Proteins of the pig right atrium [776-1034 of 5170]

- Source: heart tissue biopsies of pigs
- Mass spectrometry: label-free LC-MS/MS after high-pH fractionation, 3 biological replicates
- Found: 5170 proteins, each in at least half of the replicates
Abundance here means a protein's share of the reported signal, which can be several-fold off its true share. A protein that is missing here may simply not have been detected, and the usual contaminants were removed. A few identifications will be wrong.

776. TRAPPC9, trafficking protein particle complex 9 — 0.018%, detected in 2 of 3
777. CDC37, Sus scrofa cell division cycle 37 homolog (S. cerevisiae) (CDC37), mRNA. — 0.018%
778. CAND1, Uncharacterized protein — 0.018%
779. ENDOG, endonuclease G — 0.018%
780. PSMC1, proteasome (prosome, macropain) 26S subunit, ATPase, 1 — 0.018%
781. UBE2L3, Sus scrofa ubiquitin-conjugating enzyme E2L 3 (UBE2L3), mRNA. — 0.018%
782. RPL35A — 0.018%
783. RPL35, Sus scrofa ribosomal protein L35 (RPL35), mRNA. — 0.018%
784. GAPDHS, glyceraldehyde-3-phosphate dehydrogenase, spermatogenic — 0.018%
785. RPS17, Small ribosomal subunit protein eS17 — 0.018%
786. PDK1, pyruvate dehydrogenase kinase, isozyme 1 — 0.018%
787. DDX3X, Uncharacterized protein — 0.018%
788. ATAD1, ATPase family, AAA domain containing 1 — 0.017%
789. RPL9, ribosomal protein L9 — 0.017%
790. TXNRD2, thioredoxin reductase 2 — 0.017%
791. THY1, Sus scrofa Thy-1 cell surface antigen (THY1), mRNA. — 0.017%
792. NAXD, Sus scrofa carbohydrate kinase domain containing (CARKD), transcript variant 1, mRNA. — 0.017%
793. ACTR2, Sus scrofa ARP2 actin-related protein 2 homolog (yeast) (ACTR2), mRNA. — 0.017%
794. ARHGAP1, Rho GTPase activating protein 1 — 0.017%
795. FECH, ferrochelatase — 0.017%
796. RPL31, Large ribosomal subunit protein eL31 — 0.017%
797. PSMD3, Uncharacterized protein — 0.017%
798. PSMB4, proteasome (prosome, macropain) subunit, beta type, 4 — 0.017%
799. FN1, fibronectin 1 — 0.017%
800. DHX9 — 0.017%
801. CAP2, Adenylyl cyclase-associated protein — 0.017%
802. FKBP4, FK506 binding protein 4, 59kDa — 0.017%
803. RTN4IP1, Uncharacterized protein — 0.017%
804. DNPEP, aspartyl aminopeptidase — 0.017%
805. RPL27, Large ribosomal subunit protein eL27 — 0.017%
806. PURA, purine-rich element binding protein A — 0.017%
807. RPS6, ribosomal protein S6 — 0.017%
808. MYO1C, myosin IC — 0.017%
809. NAMPT, Nicotinamide phosphoribosyltransferase — 0.017%
810. SLC25A20, solute carrier family 25 (carnitine/acylcarnitine translocase), member 20 — 0.017%
811. COPS2, COP9 signalosome subunit 2 — 0.017%
812. ENSSSCG00000006260, Uncharacterized protein — 0.017%
813. PTGES3, prostaglandin E synthase 3 (cytosolic) — 0.017%
814. ACTR3, Sus scrofa ARP3 actin-related protein 3 homolog (yeast) (ACTR3), mRNA. — 0.017%
815. AP2B1 — 0.017%
816. PARP1, poly (ADP-ribose) polymerase 1 — 0.017%
817. ENSSSCP00000009590, septin 11 — 0.016%
818. PTMA, prothymosin, alpha — 0.016%
819. ARVCF, armadillo repeat gene deleted in velocardiofacial syndrome — 0.016%
820. IGHA, Uncharacterized protein — 0.016%
821. BDH2, Uncharacterized protein — 0.016%
822. ENSSSCG00000022867 — 0.016%
823. CAVIN3, protein kinase C, delta binding protein — 0.016%
824. COX17, Cytochrome c oxidase copper chaperone — 0.016%
825. ENSSSCG00000012710, Uncharacterized protein — 0.016%
826. DDB1, damage-specific DNA binding protein 1, 127kDa — 0.016%
827. ENSSSCG00000006669, histone cluster 2, H2ac — 0.016%
828. CLU, Sus scrofa clusterin (CLU), mRNA. — 0.016%
829. ENSSSCG00000029857, Uncharacterized protein — 0.016%
830. GMPR, guanosine monophosphate reductase — 0.016%
831. ERP29, endoplasmic reticulum protein 29 — 0.016%
832. BPHL, biphenyl hydrolase-like (serine hydrolase) — 0.016%
833. ADD1, Adducin 1 (Alpha) — 0.016%
834. PPA1, pyrophosphatase (inorganic) 1 — 0.016%
835. CAPN2, calpain 2, (m/II) large subunit — 0.016%
836. MUT, methylmalonyl-CoA mutase, mitochondrial precursor — 0.016%
837. RUVBL2, RuvB-like AAA ATPase 2 — 0.016%
838. NID2, nidogen 2 (osteonidogen) — 0.016%
839. ENSSSCG00000015939, Uncharacterized protein — 0.016%
840. CTSB, Sus scrofa cathepsin B (CTSB), mRNA. — 0.016%
841. RPL10L, ribosomal protein L10-like — 0.016%
842. GBP1, Sus scrofa guanylate binding protein 1, interferon-inducible (GBP1), mRNA. — 0.016%
843. HSPB3, Uncharacterized protein — 0.016%
844. CDH13, cadherin 13 — 0.015%
845. TRAP1, TNF receptor-associated protein 1 — 0.015%
846. ENSSSCG00000002780, tubulin polymerization-promoting protein family member 3 — 0.015%
847. TRIM55, tripartite motif containing 55 — 0.015%
848. ENSSSCG00000021391, Gamma-synuclein — 0.015%
849. ENSSSCG00000007132, Uncharacterized protein — 0.015%
850. CYB5R1, cytochrome b5 reductase 1 — 0.015%
851. DNM2, dynamin 2 — 0.015%
852. ENSSSCG00000017383, amine oxidase, copper containing 3 — 0.015%
853. DNAJA2, DnaJ (Hsp40) homolog, subfamily A, member 2 — 0.015%
854. VPS11, vacuolar protein sorting 11 homolog (S. cerevisiae) — 0.015%
855. EIF1, eukaryotic translation initiation factor 1 — 0.015%
856. ENSSSCG00000029828, RAB5B, member RAS oncogene family — 0.015%
857. BAG3, BCL2-associated athanogene 3 — 0.015%
858. ENSSSCG00000028588, Uncharacterized protein — 0.015%
859. SGCB, sarcoglycan, beta (43kDa dystrophin-associated glycoprotein) — 0.015%
860. ENSSSCG00000021632, VAMP (vesicle-associated membrane protein)-associated protein A, 33kDa — 0.015%
861. SH3BGR, SH3 domain binding glutamate-rich protein — 0.015%
862. KARS, lysyl-tRNA synthetase — 0.015%
863. PPP2R2A, Sus scrofa protein phosphatase 2, regulatory subunit B, alpha (PPP2R2A), mRNA. — 0.015%
864. GLRX5, glutaredoxin 5 — 0.015%
865. RAP2C, RAP2C, member of RAS oncogene family — 0.015%
866. FLOT2, flotillin 2 — 0.015%
867. PPP1R7, protein phosphatase 1, regulatory subunit 7 — 0.015%
868. CHCHD10, coiled-coil-helix-coiled-coil-helix domain containing 10 — 0.015%
869. RBMX, RNA binding motif protein, X-linked — 0.015%
870. ENSSSCG00000013889, ribosomal protein L18a — 0.015%
871. SEC31A, SEC31 homolog A (S. cerevisiae) — 0.015%
872. ENSSSCG00000002036, Proteasome subunit beta type — 0.015%
873. ATP1A3, ATPase, Na+/K+ transporting, alpha 3 polypeptide — 0.015%
874. GALK1, galactokinase 1 — 0.015%
875. ENSSSCG00000025003, RuvB-like AAA ATPase 1 — 0.015%
876. ENSSSCG00000003343, Uncharacterized protein — 0.015%
877. PSPC1, paraspeckle component 1 — 0.015%
878. FUBP1, Uncharacterized protein — 0.015%
879. CLIP1, CAP-GLY domain containing linker protein 1 — 0.014%
880. ANXA4, Sus scrofa annexin A4 (ANXA4), mRNA. — 0.014%
881. SAMM50, SAMM50 sorting and assembly machinery component — 0.014%
882. RPL32, 60S ribosomal protein L32 — 0.014%
883. PTBP1, polypyrimidine tract binding protein 1 — 0.014%
884. MYPN, Uncharacterized protein — 0.014%
885. SSB, Sjogren syndrome antigen B (autoantigen La) — 0.014%
886. EIF4G1, eukaryotic translation initiation factor 4 gamma, 1 — 0.014%
887. CSNK2A1 — 0.014%
888. ROCK2, Uncharacterized protein — 0.014%
889. RPS28, Small ribosomal subunit protein eS28 — 0.014%
890. MANF, Mesencephalic astrocyte-derived neurotrophic factor — 0.014%
891. AIMP1, Sus scrofa aminoacyl tRNA synthetase complex-interacting multifunctional protein 1 (AIMP1), mRNA. — 0.014%
892. ZYX, Uncharacterized protein — 0.014%
893. ABLIM1, actin binding LIM protein 1 — 0.014%
894. ENSSSCG00000022314, chloride intracellular channel 4 — 0.014%
895. BBS5, Uncharacterized protein — 0.014%
896. FETUB, fetuin B — 0.014%
897. NUCB1, nucleobindin 1 — 0.014%
898. TIMM9, translocase of inner mitochondrial membrane 9 homolog (yeast) — 0.014%
899. ENSSSCG00000003261, Uncharacterized protein — 0.014%
900. RPS21, Small ribosomal subunit protein eS21 — 0.014%
901. LRPAP1, Sus scrofa low density lipoprotein receptor-related protein associated protein 1 (LRPAP1), mRNA. — 0.014%
902. TNS1, tensin 1 — 0.014%
903. MCCC2 — 0.014%
904. PSMD4, Sus scrofa proteasome (prosome, macropain) 26S subunit, non-ATPase, 4 (PSMD4), mRNA. — 0.014%
905. LMAN1, lectin, mannose-binding, 1 — 0.014%
906. FLOT1, Flotillin-1 — 0.014%
907. ENSSSCG00000016488, single-stranded DNA binding protein 1, mitochondrial — 0.014%
908. LAMA2 — 0.014%
909. PAFAH1B1, platelet-activating factor acetylhydrolase 1b, regulatory subunit 1 (45kDa) — 0.014%
910. LCP1, lymphocyte cytosolic protein 1 (L-plastin) — 0.014%
911. GARS, glycyl-tRNA synthetase — 0.013%
912. OLA1, Uncharacterized protein — 0.013%
913. DYNLL2, dynein, light chain, LC8-type 2 — 0.013%
914. SLA-1, Uncharacterized protein — 0.013%
915. DDOST, dolichyl-diphosphooligosaccharide--protein glycosyltransferase subunit (non-catalytic) — 0.013%
916. TJP1, Uncharacterized protein — 0.013%
917. PLGRKT, plasminogen receptor, C-terminal lysine transmembrane protein — 0.013%
918. PDLIM3, PDZ and LIM domain protein 3 — 0.013%
919. ENSSSCG00000024638 — 0.013%
920. ENSSSCG00000028726, Uncharacterized protein — 0.013%
921. NSF, Sus scrofa N-ethylmaleimide-sensitive factor (NSF), mRNA. — 0.013%
922. ENSSSCG00000004735 — 0.013%
923. ARHGDIB, Rho GDP dissociation inhibitor (GDI) beta — 0.013%
924. ENSSSCG00000002860, programmed cell death 5 — 0.013%
925. ENSSSCG00000013728, arsA arsenite transporter, ATP-binding, homolog 1 (bacterial) — 0.013%
926. EEF1B, Elongation factor 1-beta — 0.013%
927. TWF2, Uncharacterized protein — 0.013%
928. HSD17B4, hydroxysteroid (17-beta) dehydrogenase 4 — 0.013%
929. FBP1, fructose-1,6-bisphosphatase 1 — 0.013%
930. MAPK1, mitogen-activated protein kinase 1 — 0.013%
931. CORO1B, coronin, actin binding protein, 1B — 0.013%
932. HNRNPF — 0.013%
933. MAVS, mitochondrial antiviral signaling protein — 0.013%
934. IQGAP1, Uncharacterized protein — 0.013%
935. RAB6A — 0.013%
936. NADK2, NAD kinase 2, mitochondrial — 0.013%
937. ACSS2, acyl-CoA synthetase short-chain family member 2 — 0.013%
938. CUL5, cullin 5 — 0.013%
939. NUDC, nudC nuclear distribution protein — 0.013%
940. CORO1C — 0.013%
941. ENSSSCG00000023611, tenascin XB — 0.013%
942. TUBB2B, tubulin, beta 2B class IIb — 0.013%
943. GCDH, Uncharacterized protein — 0.013%
944. ME2, malic enzyme 2, NAD(+)-dependent, mitochondrial — 0.013%
945. IBA57, IBA57, iron-sulfur cluster assembly homolog (S. cerevisiae) — 0.013%
946. TFRC, Sus scrofa transferrin receptor (p90, CD71) (TFRC), mRNA. — 0.013%
947. GLRX3, glutaredoxin 3 — 0.013%
948. AGRN, Uncharacterized protein — 0.013%
949. ENSSSCG00000024416, myosin, heavy chain 13, skeletal muscle — 0.013%
950. HMGN2, Sus scrofa high mobility group nucleosomal binding domain 2 (HMGN2), transcript variant 1, mRNA. — 0.013%
951. ENSSSCG00000001672, cysteine-rich protein 3 — 0.013%
952. NDUFAF7, NADH dehydrogenase (ubiquinone) complex I, assembly factor 7 — 0.013%
953. FUNDC2, FUN14 domain-containing protein 2 — 0.012%
954. PAK2, p21 protein (Cdc42/Rac)-activated kinase 2 — 0.012%
955. ENSSSCG00000003701, small nuclear ribonucleoprotein D1 polypeptide 16kDa — 0.012%
956. SND1, staphylococcal nuclease and tudor domain containing 1 — 0.012%
957. MAP2K2 — 0.012%
958. RABGAP1L, Uncharacterized protein — 0.012%
959. COQ5, coenzyme Q5 homolog, methyltransferase (S. cerevisiae) — 0.012%
960. HDLBP, high density lipoprotein binding protein — 0.012%
961. IPO5, importin 5 — 0.012%
962. GAA — 0.012%
963. TXNRD1, thioredoxin reductase 1 — 0.012%
964. ENSSSCG00000004557, Peptidyl-prolyl cis-trans isomerase — 0.012%
965. PCBP2, poly(rC) binding protein 2 — 0.012%
966. CFH, Sus scrofa complement factor H (CFH), nuclear gene encoding mitochondrial protein, mRNA. — 0.012%
967. TXLNB, taxilin beta — 0.012%
968. PCCA, Uncharacterized protein — 0.012%
969. SAR1A, Sus scrofa SAR1 homolog A (S. cerevisiae) (SAR1A), mRNA. — 0.012%
970. NAXE, Sus scrofa apolipoprotein A-I binding protein (APOA1BP), mRNA. — 0.012%
971. ARPC3, Sus scrofa actin related protein 2/3 complex, subunit 3, 21kDa (ARPC3), mRNA. — 0.012%
972. PROB1, proline-rich basic protein 1 — 0.012%
973. PLEKHO1, pleckstrin homology domain containing, family O member 1 — 0.012%
974. VAT1, vesicle amine transport 1 — 0.012%
975. ECHDC3, enoyl CoA hydratase domain containing 3 — 0.012%
976. YBX1 — 0.012%
977. PGM3, Phosphoacetylglucosamine mutase — 0.012%
978. ENSSSCG00000026242, Uncharacterized protein — 0.012%, detected in 2 of 3
979. ATP6V1A, ATPase, H+ transporting, lysosomal 70kDa, V1 subunit A — 0.012%
980. CPNE3, copine III — 0.012%
981. ARPC2, actin related protein 2/3 complex, subunit 2, 34kDa — 0.012%
982. PECAM1, Sus scrofa platelet/endothelial cell adhesion molecule (PECAM1), mRNA. — 0.012%
983. SEC23A, Uncharacterized protein — 0.012%
984. ENSSSCG00000027673, Uncharacterized protein — 0.012%
985. UTRN, Uncharacterized protein — 0.012%
986. GRHPR, glyoxylate reductase/hydroxypyruvate reductase — 0.012%
987. SERPING1, Sus scrofa serpin peptidase inhibitor, clade G (C1 inhibitor), member 1 (SERPING1), mRNA. — 0.012%
988. PABPC1, poly(A) binding protein, cytoplasmic 1 — 0.012%
989. PSMD7, proteasome (prosome, macropain) 26S subunit, non-ATPase, 7 — 0.012%
990. ENSSSCP00000015196, septin 8 — 0.012%
991. RAD23B, RAD23 homolog B (S. cerevisiae) — 0.012%
992. FARSA, phenylalanyl-tRNA synthetase, alpha subunit — 0.012%
993. G3BP2, GTPase activating protein (SH3 domain) binding protein 2 — 0.012%
994. ENSSSCG00000013542, caseinolytic mitochondrial matrix peptidase proteolytic subunit — 0.012%
995. CLIC5, chloride intracellular channel 5 — 0.012%
996. ATOX1, antioxidant 1 copper chaperone — 0.012%
997. PRDX5, peroxiredoxin 5 — 0.012%
998. TPP2 — 0.012%
999. ENSSSCG00000026764, phosphoglycerate mutase family member 5 — 0.012%
1000. LIMCH1 — 0.012%
1001. UACA, uveal autoantigen with coiled-coil domains and ankyrin repeats — 0.012%
1002. BZW1, Sus scrofa basic leucine zipper and W2 domains 1 (BZW1), mRNA. — 0.012%
1003. PKP2, plakophilin 2 — 0.012%
1004. VPS26B, acyl-CoA dehydrogenase family, member 8 — 0.012%
1005. HBP15/L22, Sus scrofa heparin binding protein (HBP15/L22), mRNA. — 0.012%
1006. GSR, Uncharacterized protein — 0.012%
1007. DBNL, drebrin-like — 0.012%
1008. GRB2, Sus scrofa growth factor receptor-bound protein 2 (GRB2), mRNA. — 0.011%
1009. NDUFC1, Sus scrofa NADH dehydrogenase (ubiquinone) 1, subcomplex unknown, 1, 6kDa (NDUFC1), nuclear gene encoding mitochondrial protein, mRNA. — 0.011%
1010. COPS5, Sus scrofa COP9 constitutive photomorphogenic homolog subunit 5 (Arabidopsis) (COPS5), mRNA. — 0.011%
1011. BVES, blood vessel epicardial substance — 0.011%
1012. SRSF1, Sus scrofa serine/arginine-rich splicing factor 1 (SRSF1), mRNA. — 0.011%
1013. TIMM8A, translocase of inner mitochondrial membrane 8 homolog A (yeast) — 0.011%
1014. RPS23 — 0.011%
1015. ESYT1, extended synaptotagmin-like protein 1 — 0.011%
1016. ENSSSCG00000005017, ATP synthase, H+ transporting, mitochondrial Fo complex, subunit s (factor B) — 0.011%
1017. ENSSSCG00000009804, Uncharacterized protein — 0.011%
1018. RPS15, Sus scrofa ribosomal protein S15 (RPS15), mRNA. — 0.011%
1019. SUN2, Sad1 and UNC84 domain containing 2 — 0.011%
1020. COX6A1, cytochrome c oxidase subunit VIa polypeptide 1 — 0.011%
1021. TKFC, Bifunctional ATP-dependent dihydroxyacetone kinase/FAD-AMP lyase (cyclizing) ATP-dependent dihydroxyacetone kinase FAD-AMP lyase (cyclizing) — 0.011%
1022. ASPN, Sus scrofa asporin (ASPN), mRNA. — 0.011%
1023. RPL34, Large ribosomal subunit protein eL34 — 0.011%
1024. PCYOX1, prenylcysteine oxidase 1 — 0.011%
1025. ENSSSCG00000017168, septin 9 — 0.011%
1026. TBCA, tubulin folding cofactor A — 0.011%
1027. MICAL1, microtubule associated monooxygenase, calponin and LIM domain containing 1 — 0.011%
1028. DYNC1I2, dynein, cytoplasmic 1, intermediate chain 2 — 0.011%
1029. ADSL, Sus scrofa adenylosuccinate lyase (ADSL), mRNA. — 0.011%
1030. PPID, peptidylprolyl isomerase D — 0.011%
1031. CMPK1, UMP-CMP kinase — 0.011%
1032. PREP, Prolyl endopeptidase — 0.011%
1033. HMOX2, heme oxygenase (decycling) 2 — 0.011%
1034. MLEC, malectin — 0.011%